**ZK632.12 (Uncharacterized protein ZK632.12) in Caenorhabditis elegans [P34657]**

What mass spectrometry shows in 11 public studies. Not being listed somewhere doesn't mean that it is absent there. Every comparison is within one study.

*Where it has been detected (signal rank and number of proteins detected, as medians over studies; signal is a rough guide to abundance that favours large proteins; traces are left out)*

L4 larva — no. 3100 of 6000 (1 study)
whole organism — no. 3000 of 5100 (3 studies, 1900 to 3500)
whole animal — no. 2900 of 4700 (2 studies, 2800 to 3000)
whole body — no. 3300 of 5200 (5 studies, 2500 to 3600)

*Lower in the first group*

insoluble fraction of lysate from non-synchronized hsp-17 deletion Caenorhabditis elegans heated at 37 °C; added Sip1 vs no added chaperone: 1.6-fold (n=4)